# PF3D7_1433500 (DNA topoisomerase 2), Plasmodium falciparum [Q8ILC8]

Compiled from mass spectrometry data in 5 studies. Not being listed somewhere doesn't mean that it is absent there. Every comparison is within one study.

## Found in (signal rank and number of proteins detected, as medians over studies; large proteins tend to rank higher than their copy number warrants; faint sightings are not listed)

gametocytes [rank 260 of 4300 (1 study)]
cultured cells (Plasmodium falciparum with Homo sapiens) [rank 240 of 2500 (1 study)]
cultured cells [rank 520 of 3800 (2 studies, 510 to 520)]
stage V gametocytes [rank 770 of 2300 (1 study)]
asexual blood stage (Plasmodium falciparum with Homo sapiens) [rank 1800 of 5900 (1 study)]

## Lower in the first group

GID2 knockout vs wild type [Plasmodium falciparum parasites in cultured human red blood cells, whole cell lysate]: 1.5× (n=5)
DPL deletion vs wild type, day 6 [Plasmodium falciparum IGP2 gametocytes in cultured human red blood cells]: 2.1× (n=4)
DPL deletion vs wild type, day 9 [Plasmodium falciparum IGP2 gametocytes in cultured human red blood cells]: 3.4× (n=4)
DPL deletion vs wild type, day 12 [Plasmodium falciparum IGP2 gametocytes in cultured human red blood cells]: 5× (n=4)